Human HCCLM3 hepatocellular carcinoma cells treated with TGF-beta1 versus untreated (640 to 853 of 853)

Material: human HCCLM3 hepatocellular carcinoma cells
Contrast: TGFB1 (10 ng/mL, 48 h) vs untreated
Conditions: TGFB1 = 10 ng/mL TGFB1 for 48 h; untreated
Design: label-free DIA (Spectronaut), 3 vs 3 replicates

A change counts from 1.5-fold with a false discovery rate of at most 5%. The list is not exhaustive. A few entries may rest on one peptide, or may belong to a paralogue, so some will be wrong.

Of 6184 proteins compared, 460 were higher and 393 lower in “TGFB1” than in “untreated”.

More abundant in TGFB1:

| gene | accession | fold | replicates agreeing | q |
| --- | --- | --- | --- | --- |
| RAB11FIP3 | O75154 | 1.7x | 3/3 | 0.002 |
| SH3BP4 | Q9P0V3 | 1.7x | 3/3 | 0.004 |
| TBC1D10A | Q9BXI6 | 1.7x | 3/3 | 0.01 |
| ELMOD2 | Q8IZ81 | 1.7x | 3/3 | 0.003 |
| FLNC | Q14315 | 1.7x | 3/3 | 0.0002 |
| COL6A2 | P12110 | 1.7x | 3/3 | 0.003 |
| TOR1B | O14657 | 1.7x | 3/3 | 0.0004 |
| LAMA5 | O15230 | 1.7x | 3/3 | 0.001 |
| TUBB6 | Q9BUF5 | 1.7x | 3/3 | 0.0002 |
| PPP1R12A | O14974 | 1.7x | 3/3 | 0.0003 |
| SLC2A13 | Q96QE2 | 1.7x | 3/3 | 0.004 |
| VAV2 | P52735 | 1.7x | 3/3 | 0.002 |
| WDR81 | Q562E7 | 1.7x | 3/3 | 0.02 |
| CAVIN1 | Q6NZI2 | 1.7x | 3/3 | 0.0001 |
| DYNC2LI1 | Q8TCX1 | 1.7x | 3/3 | 0.04 |
| XYLT2 | Q9H1B5 | 1.7x | 3/3 | 0.02 |
| FNDC3B | Q53EP0 | 1.7x | 3/3 | 0.0001 |
| GYS1 | P13807 | 1.7x | 3/3 | 0.0003 |
| GALNT1 | Q10472 | 1.7x | 3/3 | 0.001 |
| IDS | P22304 | 1.7x | 3/3 | 0.01 |
| ASAP1 | Q9ULH1 | 1.7x | 3/3 | 0.05 |
| USP9X | Q93008 | 1.7x | 3/3 | 0.003 |
| MRPL15 | Q9P015 | 1.7x | 3/3 | 0.005 |
| CDH2 | P19022 | 1.7x | 3/3 | 0.0006 |
| SRSF7 | Q16629 | 1.7x | 3/3 | 0.0002 |
| PLEC | Q15149 | 1.7x | 3/3 | 0.0002 |
| CNN2 | Q99439 | 1.7x | 3/3 | 0.0002 |
| PML | P29590 | 1.7x | 3/3 | 0.0003 |
| FLNA | P21333 | 1.7x | 3/3 | 0.0001 |
| H2AC4/H2AC25/H2AC6 | P04908 | 1.7x | 3/3 | 0.0002 |
| MRPL18 | Q9H0U6 | 1.7x | 3/3 | 0.0006 |
| ANKRD52 | Q8NB46 | 1.7x | 3/3 | 0.04 |
| DNASE1L1 | P49184 | 1.7x | 3/3 | 0.002 |
| MTFR1L | Q9H019 | 1.6x | 3/3 | 0.01 |
| ACP2 | P11117 | 1.6x | 3/3 | 0.005 |
| PEX13 | Q92968 | 1.6x | 3/3 | 0.007 |
| C2CD2 | Q9Y426 | 1.6x | 3/3 | 0.002 |
| SIDT2 | Q8NBJ9 | 1.6x | 3/3 | 0.006 |
| TIMP3 | P35625 | 1.6x | 3/3 | 0.02 |
| LIMS1 | P48059 | 1.6x | 3/3 | 0.0001 |
| XPR1 | Q9UBH6 | 1.6x | 3/3 | 0.002 |
| ZNF143 | P52747 | 1.6x | 3/3 | 0.04 |
| MAP7D1 | Q3KQU3 | 1.6x | 3/3 | 0.002 |
| MICAL3 | Q7RTP6 | 1.6x | 3/3 | 0.003 |
| MYL6B | P14649 | 1.6x | 3/3 | 0.0002 |
| SMURF1 | Q9HCE7 | 1.6x | 3/3 | 0.03 |
| NMNAT1 | Q9HAN9 | 1.6x | 3/3 | 0.02 |
| TXNDC15 | Q96J42 | 1.6x | 3/3 | 0.02 |
| KIRREL1 | Q96J84 | 1.6x | 3/3 | 0.002 |
| CDK5 | Q00535 | 1.6x | 3/3 | 0.0008 |
| CIP2A | Q8TCG1 | 1.6x | 3/3 | 0.004 |
| ACLY | P53396 | 1.6x | 3/3 | 0.0004 |
| FBXL15 | Q9H469 | 1.6x | 3/3 | 0.01 |
| CRYBG1 | Q9Y4K1 | 1.6x | 3/3 | 0.0005 |
| KIF3A | Q9Y496 | 1.6x | 3/3 | 0.03 |
| CMIP | Q8IY22 | 1.6x | 3/3 | 0.01 |
| VPS41 | P49754 | 1.6x | 3/3 | 0.01 |
| IST1 | P53990 | 1.6x | 3/3 | 0.001 |
| TRA2B | P62995 | 1.6x | 3/3 | 0.0003 |
| SLC39A14 | Q15043 | 1.6x | 3/3 | 0.04 |
| CDK17 | Q00537 | 1.6x | 3/3 | 0.03 |
| TAPBPL | Q9BX59 | 1.6x | 3/3 | 0.01 |
| MAP3K2 | Q9Y2U5 | 1.6x | 3/3 | 0.01 |
| RELB | Q01201 | 1.6x | 3/3 | 0.004 |
| PNPLA6 | Q8IY17 | 1.6x | 3/3 | 0.001 |
| PTK2 | Q05397 | 1.6x | 3/3 | 0.0003 |
| KIFAP3 | Q92845 | 1.6x | 3/3 | 0.003 |
| SUN2 | Q9UH99 | 1.6x | 3/3 | 0.0009 |
| FAU | P62861 | 1.6x | 3/3 | 0.002 |
| COX17 | Q14061 | 1.6x | 3/3 | 0.04 |
| H3C1 | P68431 | 1.6x | 3/3 | 0.01 |
| PEA15 | Q15121 | 1.6x | 3/3 | 0.0003 |
| WDR41 | Q9HAD4 | 1.6x | 2/2 | 0.04 |
| ACTBL2 | Q562R1 | 1.6x | 3/3 | 0.0002 |
| DPYSL4 | O14531 | 1.6x | 3/3 | 0.0007 |
| H2BC12/H2BC12L/H2BC5/… | O60814 | 1.6x | 3/3 | 0.0002 |
| NUDT4 | Q9NZJ9 | 1.6x | 3/3 | 0.0002 |
| PPP1R9A | Q9ULJ8 | 1.6x | 3/3 | 0.009 |
| PLOD1 | Q02809 | 1.6x | 3/3 | 0.0002 |
| DDX39A | O00148 | 1.6x | 3/3 | 0.004 |
| CTSB | P07858 | 1.6x | 3/3 | 0.0002 |
| PHPT1 | Q9NRX4 | 1.6x | 3/3 | 0.02 |
| FAM120A | Q9NZB2 | 1.6x | 3/3 | 0.0002 |
| NSUN4 | Q96CB9 | 1.6x | 3/3 | 0.01 |
| DNM1 | Q05193 | 1.6x | 3/3 | 0.0008 |
| DYNC1I1 | O14576 | 1.6x | 3/3 | 0.009 |
| GLT8D1 | Q68CQ7 | 1.6x | 3/3 | 0.001 |
| FBXL20 | Q96IG2 | 1.6x | 3/3 | 0.02 |
| TRPC4AP | Q8TEL6 | 1.6x | 3/3 | 0.009 |
| B4GALT5 | O43286 | 1.6x | 3/3 | 0.02 |
| ARF4 | P18085 | 1.6x | 3/3 | 0.001 |
| ADD3 | Q9UEY8 | 1.6x | 3/3 | 0.0005 |
| ZC3H13 | Q5T200 | 1.6x | 3/3 | 0.02 |
| NFKB2 | Q00653 | 1.6x | 3/3 | 0.006 |
| ANKRD13D | Q6ZTN6 | 1.6x | 3/3 | 0.04 |
| PNMA1 | Q8ND90 | 1.6x | 3/3 | 0.02 |
| USP9Y | O00507 | 1.6x | 3/3 | 0.0002 |
| CEP170 | Q5SW79 | 1.6x | 3/3 | 0.002 |
| RNASET2 | O00584 | 1.6x | 3/3 | 0.008 |
| MRPL38 | Q96DV4 | 1.6x | 3/3 | 0.001 |
| ACTC1 | P68032 | 1.6x | 3/3 | 0.0003 |
| RAP1A | P62834 | 1.6x | 3/3 | 0.001 |
| JAK1 | P23458 | 1.6x | 3/3 | 0.002 |
| LETMD1 | Q6P1Q0 | 1.6x | 3/3 | 0.01 |
| HECTD4 | Q9Y4D8 | 1.6x | 3/3 | 0.03 |
| DMXL2 | Q8TDJ6 | 1.6x | 3/3 | 0.005 |
| SH3BGRL | O75368 | 1.5x | 3/3 | 0.008 |
| MRPL47 | Q9HD33 | 1.5x | 3/3 | 0.0007 |
| EXOC6B | Q9Y2D4 | 1.5x | 3/3 | 0.007 |
| HECTD3 | Q5T447 | 1.5x | 3/3 | 0.0002 |
| NACC2 | Q96BF6 | 1.5x | 3/3 | 0.04 |
| ETHE1 | O95571 | 1.5x | 3/3 | 0.0005 |
| NHERF1 | O14745 | 1.5x | 3/3 | 0.02 |
| FRMD8 | Q9BZ67 | 1.5x | 3/3 | 0.01 |
| SYNPO2 | Q9UMS6 | 1.5x | 3/3 | 0.0003 |
| HSPB1 | P04792 | 1.5x | 3/3 | 0.0002 |
| DPP9 | Q86TI2 | 1.5x | 3/3 | 0.0005 |
| ITPR3 | Q14573 | 1.5x | 3/3 | 0.0002 |
| SH3PXD2B | A1X283 | 1.5x | 3/3 | 0.001 |
| TUT7 | Q5VYS8 | 1.5x | 3/3 | 0.0007 |
| SPAST | Q9UBP0 | 1.5x | 3/3 | 0.03 |
| EHD2 | Q9NZN4 | 1.5x | 3/3 | 0.001 |
| ARL4C | P56559 | 1.5x | 3/3 | 0.01 |
| ABRACL | Q9P1F3 | 1.5x | 3/3 | 0.01 |
| SYTL2 | Q9HCH5 | 1.5x | 3/3 | 0.03 |
| KIF13B | Q9NQT8 | 1.5x | 3/3 | 0.0009 |
| GPSM2 | P81274 | 1.5x | 3/3 | 0.006 |
| CARHSP1 | Q9Y2V2 | 1.5x | 3/3 | 0.02 |
| MRPL43 | Q8N983 | 1.5x | 3/3 | 0.004 |
| NECAP2 | Q9NVZ3 | 1.5x | 3/3 | 0.02 |
| BCKDK | O14874 | 1.5x | 3/3 | 0.02 |
| COQ3 | Q9NZJ6 | 1.5x | 3/3 | 0.04 |
| SEPTIN10 | Q9P0V9 | 1.5x | 3/3 | 0.0002 |
| VAC14 | Q08AM6 | 1.5x | 3/3 | 0.01 |
| ABCD1 | P33897 | 1.5x | 3/3 | 0.0002 |
| CLU | P10909 | 1.5x | 3/3 | 0.0003 |
| MAPRE3 | Q9UPY8 | 1.5x | 3/3 | 0.0005 |
| KCNN4 | O15554 | 1.5x | 3/3 | 0.01 |
| APOBEC3C | Q9NRW3 | 1.5x | 3/3 | 0.03 |
| PGM3 | O95394 | 1.5x | 3/3 | 0.0005 |
| GNAS | P63092 | 1.5x | 3/3 | 0.0002 |
| KIF3B | O15066 | 1.5x | 3/3 | 0.001 |
| RPS6 | P62753 | 1.5x | 3/3 | 0.03 |
| TBC1D22A | Q8WUA7 | 1.5x | 3/3 | 0.006 |
| PTGS2 | P35354 | 1.5x | 3/3 | 0.0002 |

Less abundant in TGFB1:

| gene | accession | fold | replicates agreeing | q |
| --- | --- | --- | --- | --- |
| MCM4 | P33991 | 1.6x | 3/3 | 0.0002 |
| H1-4 | P10412 | 1.6x | 3/3 | 0.0003 |
| STEAP1 | Q9UHE8 | 1.6x | 3/3 | 0.002 |
| HMGB2 | P26583 | 1.6x | 3/3 | 0.003 |
| RAB33B | Q9H082 | 1.6x | 2/2 | 0.01 |
| TPCN1 | Q9ULQ1 | 1.6x | 3/3 | 0.005 |
| PLXNA2 | O75051 | 1.6x | 3/3 | 0.01 |
| FIBP | O43427 | 1.6x | 3/3 | 0.04 |
| NEMF | O60524 | 1.6x | 3/3 | 0.05 |
| MYO5B | Q9ULV0 | 1.6x | 3/3 | 0.001 |
| UTP25 | Q68CQ4 | 1.6x | 3/3 | 0.0008 |
| UQCC5 | Q8WVI0 | 1.6x | 3/3 | 0.005 |
| TMEM123 | Q8N131 | 1.6x | 3/3 | 0.0003 |
| PSME3 | P61289 | 1.6x | 3/3 | 0.0002 |
| PSMG2 | Q969U7 | 1.6x | 3/3 | 0.03 |
| DLG3 | Q92796 | 1.6x | 3/3 | 0.0002 |
| MARK2 | Q7KZI7 | 1.6x | 3/3 | 0.05 |
| NCAPD3 | P42695 | 1.6x | 3/3 | 0.009 |
| KIF23 | Q02241 | 1.6x | 3/3 | 0.0007 |
| MRGBP | Q9NV56 | 1.6x | 3/3 | 0.04 |
| IREB2 | P48200 | 1.6x | 3/3 | 0.004 |
| MTHFS | P49914 | 1.6x | 3/3 | 0.002 |
| UTP3 | Q9NQZ2 | 1.5x | 3/3 | 0.02 |
| RXRA | P19793 | 1.5x | 3/3 | 0.01 |
| TSR1 | Q2NL82 | 1.5x | 3/3 | 0.0009 |
| EXOSC6 | Q5RKV6 | 1.5x | 3/3 | 0.02 |
| SYNE2 | Q8WXH0 | 1.5x | 3/3 | 0.01 |
| UTP18 | Q9Y5J1 | 1.5x | 3/3 | 0.001 |
| THOP1 | P52888 | 1.5x | 3/3 | 0.005 |
| WDR74 | Q6RFH5 | 1.5x | 3/3 | 0.004 |
| STOM | P27105 | 1.5x | 3/3 | 0.04 |
| HSP90AA1 | P07900 | 1.5x | 3/3 | 0.0003 |
| MAP3K7 | O43318 | 1.5x | 3/3 | 0.04 |
| MAK16 | Q9BXY0 | 1.5x | 3/3 | 0.008 |
| EXOSC3 | Q9NQT5 | 1.5x | 3/3 | 0.0006 |
| EZH1 | Q92800 | 1.5x | 3/3 | 0.02 |
| KRR1 | Q13601 | 1.5x | 3/3 | 0.001 |
| HSPB6 | O14558 | 1.5x | 3/3 | 0.006 |
| RTF1 | Q92541 | 1.5x | 3/3 | 0.03 |
| RRP15 | Q9Y3B9 | 1.5x | 3/3 | 0.04 |
| MRTO4 | Q9UKD2 | 1.5x | 3/3 | 0.002 |
| USP13 | Q92995 | 1.5x | 3/3 | 0.04 |
| NUF2 | Q9BZD4 | 1.5x | 3/3 | 0.01 |
| EXOSC8 | Q96B26 | 1.5x | 3/3 | 0.001 |
| MAFK | O60675 | 1.5x | 3/3 | 0.003 |
| MAU2 | Q9Y6X3 | 1.5x | 3/3 | 0.04 |
| RPL29 | P47914 | 1.5x | 3/3 | 0.0002 |
| IMP3 | Q9NV31 | 1.5x | 3/3 | 0.0004 |
| ACTR5 | Q9H9F9 | 1.5x | 3/3 | 0.03 |
| NOP14 | P78316 | 1.5x | 3/3 | 0.002 |
| TSPAN3 | O60637 | 1.5x | 3/3 | 0.02 |
| NME2P1 | O60361 | 1.5x | 3/3 | 0.01 |
| PRMT3 | O60678 | 1.5x | 3/3 | 0.008 |
| RPL18 | Q07020 | 1.5x | 3/3 | 0.005 |
| CHM | P24386 | 1.5x | 3/3 | 0.003 |
| TBXAS1 | P24557 | 1.5x | 3/3 | 0.0005 |
| GPRC5C | Q9NQ84 | 1.5x | 3/3 | 0.003 |
| DDX5 | P17844 | 1.5x | 3/3 | 0.0002 |
| DAG1 | Q14118 | 1.5x | 3/3 | 0.006 |
| PAK1 | Q13153 | 1.5x | 3/3 | 0.0009 |
| ITGA6 | P23229 | 1.5x | 3/3 | 0.0004 |
| UBE2E3 | Q969T4 | 1.5x | 3/3 | 0.05 |
| SF1 | Q15637 | 1.5x | 3/3 | 0.0009 |
| THEM6 | Q8WUY1 | 1.5x | 3/3 | 0.0007 |
| AHR | P35869 | 1.5x | 3/3 | 0.005 |
| IMP4 | Q96G21 | 1.5x | 3/3 | 0.003 |
| UBE2G2 | P60604 | 1.5x | 3/3 | 0.008 |
| SELENOI | Q9C0D9 | 1.5x | 3/3 | 0.02 |
| RPRD1A | Q96P16 | 1.5x | 3/3 | 0.0005 |